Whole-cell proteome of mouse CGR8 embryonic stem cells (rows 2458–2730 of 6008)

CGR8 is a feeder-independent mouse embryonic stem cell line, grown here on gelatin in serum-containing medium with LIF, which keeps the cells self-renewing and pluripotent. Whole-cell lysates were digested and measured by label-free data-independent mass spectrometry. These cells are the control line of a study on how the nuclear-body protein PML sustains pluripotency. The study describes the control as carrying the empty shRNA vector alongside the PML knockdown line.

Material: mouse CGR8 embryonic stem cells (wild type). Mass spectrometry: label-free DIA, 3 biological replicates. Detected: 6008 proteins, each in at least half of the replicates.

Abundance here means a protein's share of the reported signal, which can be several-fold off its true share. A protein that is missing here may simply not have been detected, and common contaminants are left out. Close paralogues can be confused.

gene,amount (ppm)
Rrp1,53
Calcoco1,53
Etfdh,53
Cggbp1,53
Prp4k,53
Sec24d,53
Ddx41,53
Pdf,53
Hagh,53
Q3U6N9,53
Htatsf1,53
Nav1,53
Ubr2,53
Ctsa,53
Carnmt1,53
Stard4,53
Tefm,53
FAM120A,53
Pml,53
Rpp21,53
Nusap1,53
Utp11,53
Ndufb11,53
Ppih,52
Tnpo3,52
Mtx2,52
Opa1,52
Lsg1,52
Pitpna,52
Pdpk1,52
Anxa3,52
Dnajc17,52
Papolg,52
Mtor,52
Lsm12,52
Pip4k2a/Pip4k2b,52
Gnl1,52
Drg2,52
Lgmn,52
Ecd,52
Ddhd2,52
Otud7b,52
Exoc2,52
Ccdc6,52
Cgn,52
Thoc2,52
Hmox1,52
Ddx50,52
Grsf1,52
Ntan1,52
Nubpl,52
Thoc1,52
Rcn1,52
Hip1,52
Ufd1,52
D8Ertd738e,52
Pcbd1,52
Atp1a3,52
Pdlim7,52
Gtf3c1,52
Zc3hav1,52
Tmco1,52
Syf2,52
Cdc42ep4,52
Psme2,52
Mnd1,52
Ndufaf2,51
Mkrn2,51
Zmynd8,51
Taf6l,51
Pycard,51
Basp1,51
Xpo5,51
Zscan4d,51
8030474K03Rik,51
Ccdc12,51
Nmd3,51
Necap2,51
Utrn,51
Znf512,51
Bud31,51
Zscan12,51
Dhdh,51
Iah1,51
Nemf,51
Nup54,51
Ngrn,51
Knop1,51
Mcm3ap,51
Pou2f1,51
Sncg,51
Ap3d1,51
Cnot3,51
Tead1,51
Pnisr,51
Cand2,51
Crk,51
Chlsn,51
Bpnt2,51
Acot1/Acot2,51
Utp3,51
Pals2,51
Fermt2,51
Eri1,50
Ttc5,50
Ep300,50
Bcas3,50
Ap3m1,50
Snf8,50
Cdc123,50
Dicer1,50
Nup210,50
Pycr1,50
Plekha7,50
Trir,50
Mrpl22,50
Fkbp8,50
Gnai3,50
Rer1,50
Tradd,50
Med20,50
Ndufs7,50
Atp6v0a2,50
Ezh1,50
Rad21,50
Smarce1,50
Uri1,50
Ube3c,50
Chek1,50
Znf830,50
Serpinb1a,50
Ints6,50
Flot2,50
Ska3,50
Eef1a2,50
Hnrnpll,50
Tacc3,50
Slain2,49
Tmem209,49
Ptpn23,49
C3,49
Heatr6,49
Ccz1,49
Arpc3,49
Mrps31,49
Abhd11,49
Atf7ip,49
Upf3b,49
Atp2b1,49
Irf2bp1,49
Spcs2,49
Gabpa,49
Copg2,49
Acsl4,49
Golga4,49
Prpf31,49
Usp15,49
Ptcd3,49
Trappc8,49
Sun2,49
Aebp2,49
Prrc2a,49
Mrpl49,49
Tarbp2,49
Emc7,49
Aarsd1,49
Pam16,49
Xpot,49
Wdr33,49
Utp14b,49
Mrps25,48
Rbm42,48
Orc3,48
Golgb1,48
Cul2,48
Naa25,48
Golm2,48
Prcc,48
Ppme1,48
Pwwp3a,48
Polr1e,48
Cpped1,48
Mrpl45,48
Rabac1,48
Cyp51a1,48
Igfbp2,48
Melk,48
Trim27,48
Casp6,48
Slbp,48
Rab35,48
Pxk,48
Zbtb44,48
Cdk12,48
Adat2,48
Nras/Hras,48
Eps15,48
Prrc2b,48
Bard1,48
Srp19,48
Gab1,48
Nsrp1,48
Ptbp3,48
Anxa4,48
Anxa1,48
Timm44,48
Terf2ip,48
Ythdc1,48
Sp1,48
Slc7a1,48
Kat6b,48
Sgo2a,48
Gmppa,48
Mpdu1,48
Vps36,48
Meaf6,47
Ubqln2,47
Htra1,47
Lage3,47
Fcho2,47
Flnc,47
Mgmt,47
Armt1,47
Parn,47
Arhgap21,47
Msi1,47
Srfbp1,47
Vac14,47
Cemip2,47
Pdcd10,47
Fkbp15,47
F11r,47
Pus1,47
Tomm22,47
Wdr75,47
Sirt1,47
Pla2g6,47
Ubl4a,47
Sord,47
Sbds,47
Kif18b,47
Haus6,47
Stxbp1,47
Psmg2,47
Lrrc8a,47
Sumf2,47
Dera,47
Tgs1,47
Ubl5,47
Akap13,47
Ogfod1,46
Mga,46
Nudt16l1,46
Ell,46
Hikeshi,46
Rfk,46
Nfs1,46
Rprd1b,46
Helb,46
Enoph1,46
Znf462,46
Sacm1l,46
Atp2a3,46
Fbxo30,46
Pbrm1,46
Tor1aip2,46
Dnah7a,46
Hbs1l,46
Atp6v1h,46
Nsd1,46
Gss,46
Ankrd46,46
Kyat3,46